== Protein abundance in cultured Streptococcus agalactiae (group B streptococcus) strains [1-318 of 1275] ==

Group B streptococcus (Streptococcus agalactiae) causes streptococcosis outbreaks in farmed tilapia. The study compared a virulent serotype Ia isolate from a tilapia outbreak with an attenuated strain derived from it that carries two large genomic deletions and no longer causes disease in fish. Bacteria were grown in tryptic soy broth at 30 °C, and whole-cell proteins were labelled with isobaric tags and measured by two-dimensional LC-MS/MS. This page pools all strains.

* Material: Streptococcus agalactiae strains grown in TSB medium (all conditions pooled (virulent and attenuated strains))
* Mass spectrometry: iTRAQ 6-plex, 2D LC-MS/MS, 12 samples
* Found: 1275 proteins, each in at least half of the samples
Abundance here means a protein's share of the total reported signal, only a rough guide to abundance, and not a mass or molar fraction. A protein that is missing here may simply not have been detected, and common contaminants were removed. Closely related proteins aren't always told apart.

WP_000022832.1 (enolase): 1.4%; WP_001040730.1 (elongation factor Tu): 1.2%; WP_000260656.1 (type I glyceraldehyde-3-phosphate dehydrogenase): 1.2%; WP_001096753.1 (phosphoglycerate kinase): 0.9%; WP_000090323.1 (elongation factor G): 0.87%; WP_000036948.1 (cysteine synthase A): 0.67%; WP_001042781.1 (pyruvate kinase): 0.61%; WP_000034648.1 (molecular chaperone DnaK): 0.61%; WP_000228729.1 (DNA-directed RNA polymerase subunit beta'): 0.57%; arcA (Arginine deiminase): 0.57%; WP_000907191.1 (DNA-directed RNA polymerase subunit beta): 0.56%; WP_001196976.1 (50S ribosomal protein L7/L12): 0.55%; WP_000246708.1 (formate C-acetyltransferase): 0.54%; WP_001029978.1 (molecular chaperone GroEL): 0.53%; WP_000005088.1 (alpha-ketoacid dehydrogenase subunit beta): 0.52%; WP_000048144.1 (acetoin reductase): 0.48%; WP_000195399.1 (ornithine carbamoyltransferase): 0.47%; WP_000002804.1 (ATP-dependent Clp protease ATP-binding subunit): 0.47%; WP_000094375.1 (ATP synthase subunit beta): 0.46%; WP_000141119.1 (Asp23/Gls24 family envelope stress response protein): 0.46%; WP_000808080.1 (elongation factor Ts): 0.46%; tig (Trigger factor): 0.45%.
WP_000431299.1 (Asp23/Gls24 family envelope stress response protein): 0.45%; WP_000863368.1 (dihydrolipoyl dehydrogenase): 0.45%; WP_000053865.1 (class 1b ribonucleoside-diphosphate reductase subunit alpha): 0.44%; WP_001001614.1 (30S ribosomal protein S1): 0.44%; WP_000013545.1 (50S ribosomal protein L5): 0.44%; WP_000138153.1 (phosphoenolpyruvate--protein phosphotransferase): 0.42%; WP_001034779.1 (BMP family ABC transporter substrate-binding protein): 0.42%; WP_001018990.1 (fructose-bisphosphate aldolase): 0.42%; WP_000159911.1 (NADP-dependent glyceraldehyde-3-phosphate dehydrogenase): 0.41%; WP_000529929.1 (30S ribosomal protein S3): 0.4%; WP_000222544.1 (phospho-sugar mutase): 0.4%; WP_000136757.1 (methionine--tRNA ligase): 0.39%; WP_001085664.1 (50S ribosomal protein L1): 0.38%; WP_000768163.1 (isoleucine--tRNA ligase): 0.38%; WP_001118761.1 (peptide ABC transporter substrate-binding protein): 0.38%; WP_001284634.1 (HU family DNA-binding protein): 0.38%; WP_000240135.1 (2,3-bisphosphoglycerate-dependent phosphoglycerate mutase): 0.37%; argS (Arginine--tRNA ligase): 0.37%; WP_000140344.1 (acetolactate synthase AlsS): 0.35%; WP_001284141.1 (protein translocase subunit SecA 1): 0.35%; WP_000073440.1 (IMP dehydrogenase): 0.34%; glmS (Glutamine--fructose-6-phosphate aminotransferase [isomerizing]): 0.33%.
WP_000783424.1 (LysM peptidoglycan-binding domain-containing protein): 0.33%; WP_000473468.1 (amino acid ABC transporter substrate-binding protein): 0.32%; WP_000414616.1 (hypothetical protein): 0.32%; WP_000996613.1 (ATP synthase subunit alpha): 0.31%; WP_000166134.1 (formate C-acetyltransferase/glycerol dehydratase family glycyl radical enzyme): 0.31%; WP_000794522.1 (ATP-dependent zinc metalloprotease FtsH): 0.31%; WP_000156225.1 (type I glutamate--ammonia ligase): 0.31%; WP_000175070.1 (beta-ketoacyl-[acyl-carrier-protein] synthase II): 0.31%; WP_000087883.1 (triose-phosphate isomerase): 0.31%; WP_000258166.1 (pyruvate dehydrogenase E1 subunit alpha): 0.3%; WP_000036813.1 (NADH oxidase): 0.3%; WP_000094341.1 (septation ring formation regulator EzrA): 0.3%; WP_000976031.1 (hypothetical protein): 0.3%; WP_001044779.1 ([acyl-carrier-protein] S-malonyltransferase): 0.29%; WP_000141868.1 (transketolase): 0.29%; WP_000511101.1 (PTS mannose transporter subunit IIAB): 0.29%; WP_001270886.1 (oleate hydratase): 0.29%; WP_000882549.1 (ATP-dependent Clp protease ATP-binding subunit): 0.29%; rpsB (Small ribosomal subunit protein uS2): 0.28%; WP_000814043.1 (proline--tRNA ligase): 0.28%; glyS (Glycine--tRNA ligase beta subunit): 0.28%; WP_000129872.1 (GMP synthase (glutamine-hydrolyzing)): 0.28%.
WP_001247516.1 (hypothetical protein): 0.28%; WP_000857467.1 (enoyl-[acyl-carrier-protein] reductase FabK): 0.28%; prsA (Foldase protein PrsA): 0.27%; valS (Valine--tRNA ligase): 0.27%; alaS (Alanine--tRNA ligase): 0.26%; WP_000152903.1 (amino acid ABC transporter substrate-binding protein): 0.26%; WP_001284502.1 (glutamate--tRNA ligase): 0.25%; WP_001176108.1 (3-oxoacyl-[acyl-carrier-protein] reductase): 0.25%; WP_000127487.1 (L-lactate dehydrogenase): 0.25%; WP_000242129.1 (alkyl hydroperoxide reductase subunit F): 0.25%; WP_000759715.1 (pyridine nucleotide-disulfide oxidoreductase): 0.25%; WP_000451355.1 (aldo/keto reductase): 0.25%; WP_001131467.1 (cell division protein DivIVA): 0.25%; WP_000043860.1 (polyribonucleotide nucleotidyltransferase): 0.25%; WP_000511737.1 (50S ribosomal protein L2): 0.25%; pheT (Phenylalanine--tRNA ligase beta subunit): 0.24%; WP_000628369.1 (penicillin-binding protein): 0.24%; WP_000676112.1 (glucose-1-phosphate thymidylyltransferase): 0.24%; WP_000859382.1 (aminopeptidase): 0.24%; WP_001932284.1 (dihydroxyacetone kinase): 0.24%; WP_000183436.1 (translational GTPase TypA): 0.23%; WP_000047534.1 (acetate kinase): 0.23%.
WP_000974719.1 (superoxide dismutase): 0.23%; rpmE2 (Large ribosomal subunit protein bL31B): 0.23%; aspS (Aspartate--tRNA ligase): 0.23%; leuS (Leucine--tRNA ligase): 0.23%; WP_001287285.1 (50S ribosomal protein L10): 0.23%; WP_000568977.1 (DNA-directed RNA polymerase subunit alpha): 0.23%; lysS (Lysine--tRNA ligase): 0.22%; WP_001040087.1 (type II CRISPR RNA-guided endonuclease Cas9): 0.22%; WP_000041114.1 (aminopeptidase C): 0.22%; WP_000862118.1 (glycerol dehydrogenase): 0.22%; WP_000394891.1 (fructose-bisphosphate aldolase): 0.22%; WP_000529592.1 (glycine/betaine ABC transporter ATP-binding protein): 0.22%; WP_000746069.1 (CHAP domain-containing protein): 0.22%; WP_000874200.1 (30S ribosomal protein S5): 0.21%; WP_000148892.1 (glucose-6-phosphate isomerase): 0.21%; WP_001865567.1 (50S ribosomal protein L13): 0.21%; WP_000919085.1 (ATP synthase subunit gamma): 0.21%; WP_000863589.1 (signal recognition particle protein): 0.21%; WP_000092759.1 (30S ribosomal protein S4): 0.21%; WP_000038470.1 (asparagine--tRNA ligase): 0.21%; WP_000820831.1 (ATP-dependent 6-phosphofructokinase): 0.2%; WP_000323650.1 (NAD-dependent succinate-semialdehyde dehydrogenase): 0.2%.
purA (Adenylosuccinate synthetase): 0.2%; WP_000039152.1 (translation initiation factor IF-2): 0.2%; WP_000768692.1 (oligoendopeptidase F): 0.2%; WP_000090785.1 (30S ribosomal protein S13): 0.2%; WP_000134312.1 (endolytic transglycosylase MltG): 0.2%; WP_000039971.1 (YtxH domain-containing protein): 0.2%; WP_000575546.1 (serine hydroxymethyltransferase): 0.2%; WP_000659009.1 (NAD(P)/FAD-dependent oxidoreductase): 0.2%; WP_000232007.1 (cell division protein FtsZ): 0.2%; WP_000237846.1 (carbamate kinase): 0.2%; WP_000701403.1 (PTS fructose transporter subunit IIC): 0.2%; WP_000160205.1 (50S ribosomal protein L3): 0.2%; WP_000077187.1 (phosphopentomutase): 0.2%; WP_000174832.1 (peptide chain release factor 3): 0.2%; WP_000171458.1 (pyridoxal phosphate-dependent aminotransferase): 0.19%; WP_000020283.1 (ATP-dependent Clp protease ATP-binding subunit): 0.19%; WP_001090622.1 (catabolite control protein A): 0.19%; SAK_1409 (UPF0342 protein SAK_1409): 0.19%; WP_000080032.1 (universal stress protein): 0.19%; WP_000787290.1 (glucose-1-phosphate adenylyltransferase): 0.19%; WP_000572890.1 (adenylosuccinate lyase): 0.19%; WP_001280075.1 (ribonuclease J): 0.19%.
WP_000581132.1 (DNA polymerase III subunit beta): 0.19%; WP_000009529.1 (Asp-tRNA(Asn)/Glu-tRNA(Gln) amidotransferase GatCAB subunit A): 0.19%; WP_000481839.1 (ribonuclease Y): 0.19%; WP_000134196.1 (DNA topoisomerase (ATP-hydrolyzing) subunit B): 0.19%; WP_000396084.1 (type 1 glycerol-3-phosphate oxidase): 0.19%; WP_001257096.1 (phosphate acetyltransferase): 0.19%; WP_000276183.1 (nicotinate phosphoribosyltransferase): 0.19%; WP_000182605.1 (DNA polymerase I): 0.19%; WP_000257565.1 (branched-chain alpha-keto acid dehydrogenase subunit E2): 0.18%; WP_000301753.1 (HPr kinase/phosphorylase): 0.18%; murC (UDP-N-acetylmuramate--L-alanine ligase): 0.18%; WP_000036019.1 (manganese-dependent inorganic pyrophosphatase): 0.18%; WP_000245501.1 (30S ribosomal protein S8): 0.18%; WP_000174854.1 (NAD(+) synthetase): 0.18%; WP_000537055.1 (LemA family protein): 0.18%; WP_000086620.1 (50S ribosomal protein L6): 0.18%; WP_000131747.1 (tRNA 2-thiouridine(34) synthase MnmA): 0.18%; WP_000892188.1 (hypoxanthine-guanine phosphoribosyltransferase): 0.18%; WP_000681008.1 (glutamine ABC transporter permease): 0.18%; WP_000008878.1 (hypothetical protein): 0.18%; WP_000200435.1 (NADP-specific glutamate dehydrogenase): 0.18%; WP_000170432.1 (CTP synthetase): 0.18%.
WP_001152975.1 (DNA gyrase subunit A): 0.18%; WP_000521427.1 (phosphoglucosamine mutase): 0.18%; WP_001282908.1 (oligoendopeptidase F): 0.18%; WP_000599094.1 (ribosomal subunit interface protein): 0.17%; WP_001227409.1 (zinc ABC transporter substrate-binding protein AdcA): 0.17%; WP_000217780.1 (branched-chain amino acid aminotransferase): 0.17%; WP_000958804.1 (ABC-F family ATPase): 0.17%; WP_000003955.1 (S-adenosylmethionine synthase): 0.17%; WP_001165746.1 (hypothetical protein): 0.17%; WP_000599033.1 (endopeptidase): 0.17%; WP_000153116.1 (3-hydroxybutyryl-CoA dehydrogenase): 0.17%; ppc (Phosphoenolpyruvate carboxylase): 0.17%; WP_000237869.1 (bifunctional (p)ppGpp synthetase/guanosine-3',5'-bis(diphosphate) 3'-pyrophosphohydrolase): 0.17%; WP_000043879.1 (glutathione-disulfide reductase): 0.17%; WP_000124839.1 (50S ribosomal protein L20): 0.17%; WP_000453282.1 (dihydroxyacetone kinase subunit L): 0.17%; WP_000032513.1 (D-alanine--D-alanine ligase): 0.17%; WP_000087842.1 (30S ribosomal protein S7): 0.17%; WP_000751026.1 (ABC transporter substrate-binding protein): 0.16%; WP_000093527.1 (glycerol kinase): 0.16%; WP_000060538.1 (peroxiredoxin): 0.16%; WP_000516680.1 (DNA-binding response regulator): 0.16%.
WP_001008627.1 (Asp-tRNA(Asn)/Glu-tRNA(Gln) amidotransferase GatCAB subunit B): 0.16%; WP_000472396.1 (penicillin-binding protein): 0.16%; WP_000522266.1 (signal recognition particle-docking protein FtsY): 0.16%; WP_000150953.1 (dipeptidase PepV): 0.16%; WP_000593862.1 (amino acid ABC transporter ATP-binding protein): 0.16%; WP_000728356.1 (serine protease): 0.16%; WP_000339133.1 (Cof-type HAD-IIB family hydrolase): 0.16%; WP_000025478.1 (ATP synthase subunit B): 0.16%; WP_001173385.1 (acetyl-CoA carboxylase carboxyltransferase subunit beta): 0.16%; WP_000279628.1 (UDP-glucose 4-epimerase GalE): 0.16%; WP_000565430.1 (beta-hydroxyacyl-ACP dehydratase): 0.16%; WP_000752457.1 (dipeptidase): 0.15%; WP_001287870.1 (hypothetical protein): 0.15%; WP_000886193.1 (serine--tRNA ligase): 0.15%; WP_000113465.1 (cell division protein FtsA): 0.15%; WP_000173383.1 (purine-nucleoside phosphorylase): 0.15%; WP_000134281.1 (dTDP-glucose 4,6-dehydratase): 0.15%; WP_000193235.1 (ABC transporter ATP-binding protein): 0.15%; WP_000163893.1 (methionyl-tRNA formyltransferase): 0.15%; WP_000722386.1 (glutamine ABC transporter substrate-binding protein): 0.15%; WP_001055343.1 (50S ribosomal protein L23): 0.15%; WP_000139227.1 (PTS mannose transporter subunit IID): 0.15%.
WP_000229966.1 (ABC transporter ATP-binding protein): 0.15%; WP_001133183.1 (GTP-sensing pleiotropic transcriptional regulator CodY): 0.15%; WP_000533765.1 (30S ribosomal protein S19): 0.15%; adk (Adenylate kinase): 0.15%; tyrS (Tyrosine--tRNA ligase): 0.15%; WP_001289834.1 (Fe-S cluster assembly protein SufB): 0.14%; pepT (Peptidase T): 0.14%; WP_001085741.1 (DNA recombination/repair protein RecA): 0.14%; WP_000197055.1 (L-lactate dehydrogenase): 0.14%; WP_000410286.1 (ABC transporter ATP-binding protein): 0.14%; WP_000473511.1 (acetyl-CoA carboxylase biotin carboxylase subunit): 0.14%; WP_000581010.1 (D-alanine--poly(phosphoribitol) ligase): 0.14%; tpx (Thiol peroxidase): 0.14%; WP_001085800.1 (50S ribosomal protein L11): 0.14%; WP_000206685.1 (hypothetical protein): 0.14%; WP_000146945.1 (phosphocarrier protein HPr): 0.13%; WP_000065496.1 (ribonuclease J): 0.13%; WP_000972787.1 (nucleotide sugar dehydratase): 0.13%; prfA (Peptide chain release factor 1): 0.13%; WP_001152944.1 (excinuclease ABC subunit UvrA): 0.13%; WP_000721261.1 (LTA synthase family protein): 0.13%; WP_000024418.1 (50S ribosomal protein L4): 0.13%.
apt (Adenine phosphoribosyltransferase): 0.13%; WP_001237035.1 (DUF1827 domain-containing protein): 0.13%; WP_000910757.1 (calcium-translocating P-type ATPase, PMCA-type): 0.13%; WP_000448264.1 (pyruvate, phosphate dikinase): 0.13%; WP_000022113.1 (purine-nucleoside phosphorylase): 0.13%; rpmA (Large ribosomal subunit protein bL27): 0.13%; WP_000114502.1 (Fe-S cluster assembly ATPase SufC): 0.13%; WP_000600895.1 (dTDP-4-dehydrorhamnose reductase): 0.13%; WP_000429384.1 (RNA-binding transcriptional accessory protein): 0.13%; WP_000122450.1 (ribose-phosphate pyrophosphokinase 1): 0.13%; WP_000232156.1 (3-phosphoglycerate dehydrogenase): 0.13%; WP_000748011.1 (asparagine synthetase A): 0.13%; WP_000008549.1 (ATP-dependent helicase): 0.13%; WP_000857676.1 (hydroxymethylpyrimidine/phosphomethylpyrimidine kinase): 0.12%; WP_000109135.1 (50S ribosomal protein L21): 0.12%; WP_000061665.1: 0.12%; WP_000849681.1 (UDP-N-acetylmuramoyl-L-alanine--D-glutamate ligase): 0.12%; WP_001218689.1 (redox-regulated ATPase YchF): 0.12%; WP_000138506.1 (ABC transporter ATP-binding protein): 0.12%; WP_000722052.1 (DNA-binding response regulator): 0.12%; WP_001285395.1 (hypothetical protein): 0.12%; WP_000242574.1 (protein jag): 0.12%.
WP_000052520.1 (SPFH domain-containing protein): 0.12%; mnmG (tRNA uridine 5-carboxymethylaminomethyl modification enzyme MnmG): 0.12%; plsX (Phosphate acyltransferase): 0.12%; WP_001106845.1 (phospho-sugar mutase): 0.12%; WP_000614568.1 (serine/threonine-protein kinase): 0.12%; WP_000068665.1 (30S ribosomal protein S18): 0.12%; WP_000568636.1 (elongation factor P): 0.12%; WP_001019133.1 (elongation factor 4): 0.12%; WP_000759089.1 (metal ABC transporter substrate-binding protein): 0.12%; WP_001278848.1 (RNase adaptor protein RapZ): 0.12%; WP_000083750.1 (FADH(2)-oxidizing methylenetetrahydrofolate--tRNA-(uracil(54)-C(5))-methyltransferase TrmFO): 0.12%; WP_001292123.1 (PolC-type DNA polymerase III): 0.12%; WP_000155919.1 (aminoglycoside phosphotransferase): 0.12%; WP_000143291.1: 0.12%; WP_000918412.1 (ATP-dependent Clp protease ATP-binding subunit ClpX): 0.12%; WP_000262522.1 (N-acetylneuraminate synthase): 0.12%; WP_000192462.1 (universal stress protein): 0.12%; WP_000919196.1 (DeoR/GlpR transcriptional regulator): 0.12%; WP_001182060.1 (uridine phosphorylase): 0.12%; WP_000035940.1 (30S ribosomal protein S9): 0.12%; WP_000357877.1 (UDP-N-acetylglucosamine 1-carboxyvinyltransferase): 0.11%; WP_000032295.1 (transcription termination/antitermination protein NusA): 0.11%.
WP_000687087.1 (glucose-1-phosphate adenylyltransferase subunit GlgD): 0.11%; WP_000673089.1 (ATP-dependent helicase): 0.11%; WP_000403396.1 (hyaluronate lyase): 0.11%; WP_000688108.1 (pyridoxal phosphate-dependent aminotransferase): 0.11%; WP_000583238.1 (bifunctional oligoribonuclease/PAP phosphatase NrnA): 0.11%; WP_000138202.1 (chromosomal replication initiator protein DnaA): 0.11%; WP_001226242.1 (UDP-N-acetylglucosamine 1-carboxyvinyltransferase): 0.11%; WP_001151773.1 (30S ribosomal protein S6): 0.11%; WP_000166104.1 (NAD(P)H-dependent glycerol-3-phosphate dehydrogenase): 0.11%; atpH (ATP synthase subunit delta): 0.11%; rplI (Large ribosomal subunit protein bL9): 0.11%; WP_000852851.1 (phosphate ABC transporter ATP-binding protein): 0.11%; WP_000477136.1 (YSIRK signal domain/LPXTG anchor domain surface protein): 0.11%; WP_000514490.1 (uracil phosphoribosyltransferase): 0.11%; WP_000584718.1 (DUF4811 domain-containing protein): 0.11%; WP_001068638.1 (DNA helicase PcrA): 0.11%; WP_001058274.1 (acetyl-CoA carboxylase carboxyl transferase subunit alpha): 0.11%; WP_000885818.1 (bifunctional 3,4-dihydroxy-2-butanone-4-phosphate synthase/GTP cyclohydrolase II): 0.11%; WP_000189496.1 (amino acid ABC transporter ATP-binding protein): 0.11%; WP_001288869.1 (hypothetical protein): 0.11%; WP_000591012.1 (threonine--tRNA ligase): 0.11%; fhs (Formate--tetrahydrofolate ligase): 0.11%.
WP_000038547.1 (glucokinase): 0.11%; WP_000714057.1 (hypothetical protein): 0.11%; WP_000917302.1 (co-chaperone GroES): 0.1%; WP_000914798.1 (osmoprotectant ABC transporter substrate-binding protein): 0.1%; sepF (Cell division protein SepF): 0.1%; WP_000887149.1 (transcription termination/antitermination protein NusG): 0.1%; WP_000159519.1 (ribosome-recycling factor): 0.1%; WP_000064105.1 (hypothetical protein): 0.1%; uvrB (UvrABC system protein B): 0.1%; WP_000244022.1 (ribosome biogenesis GTPase Der): 0.1%; WP_000869695.1 (aspartate kinase): 0.1%; WP_000833762.1 (diacylglycerol kinase): 0.1%; WP_000776878.1 (pur operon repressor): 0.1%; WP_000631567.1 (methionine aminopeptidase): 0.1%; WP_000767484.1 (exodeoxyribonuclease): 0.1%; WP_000875296.1 (lipoate--protein ligase A): 0.1%; WP_001284518.1 (30S ribosomal protein S10): 0.1%; WP_000566099.1 (gfo/Idh/MocA family oxidoreductase): 0.1%; WP_000722647.1 (dihydroxyacetone kinase subunit DhaK): 0.099%; WP_000214845.1 (class 1b ribonucleoside-diphosphate reductase subunit beta): 0.098%; pepX (Xaa-Pro dipeptidyl-peptidase): 0.098%; WP_000272353.1 (thioredoxin-disulfide reductase): 0.098%.
WP_001272875.1 (peptide deformylase): 0.098%; WP_000206139.1 (Asp23/Gls24 family envelope stress response protein): 0.098%; WP_000828105.1 (type VII secretion protein EsaA): 0.097%; WP_000433491.1 (UMP kinase): 0.097%; WP_000639608.1 (cysteine desulfurase): 0.097%; WP_000040811.1 (aminopeptidase P family protein): 0.097%; WP_000023418.1 (DUF1002 domain-containing protein): 0.097%; WP_000025412.1 (ABC transporter ATP-binding protein): 0.096%; WP_000257836.1 (acyl carrier protein): 0.096%; WP_000064993.1 (LytR family transcriptional regulator): 0.096%.

Values are each protein's share of the summed signal, not absolute amounts. Glycolytic enzymes (enolase, glyceraldehyde-3-phosphate dehydrogenase, phosphoglycerate kinase, pyruvate kinase) and translation factors such as elongation factors Tu and G lead the list, as expected for a fermentative streptococcus. Arginine deiminase and ornithine carbamoyltransferase also rank high; they belong to the arginine deiminase pathway, which streptococci use to make ATP and ammonia from arginine.